# BCL2L13 BCL2 like 13 in Felis catus

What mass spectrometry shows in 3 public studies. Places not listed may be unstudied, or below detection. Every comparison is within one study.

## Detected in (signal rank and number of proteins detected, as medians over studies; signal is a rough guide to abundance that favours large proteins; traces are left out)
- heart [#300 of 530 (1 study)]
- skeletal muscle [#720 of 2100 (1 study)]
- renal cortex [#920 of 2600 (1 study)]
- renal medulla [#1200 of 2400 (1 study)]